Arabidopsis thaliana EMB2788, Ribosome 60S biogenesis amino-terminal protein [F4JVU5]

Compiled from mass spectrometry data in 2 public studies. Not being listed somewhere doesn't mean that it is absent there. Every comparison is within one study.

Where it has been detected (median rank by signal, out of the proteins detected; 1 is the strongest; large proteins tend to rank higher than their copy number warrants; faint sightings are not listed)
- whole plant: no. 3000 of 10000 (1 study)

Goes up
- imbibed (48 h) vs freshly harvested seeds, polysomal fraction — seeds of Arabidopsis thaliana accession Col-0 — 9.1-fold (n=3)

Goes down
- Cvi-0 vs Col-0, imbibed seeds, polysomal fraction — seeds of Arabidopsis thaliana accession Cvi-0 vs seeds of Arabidopsis thaliana accession Col-0 — 3.1-fold (n=3)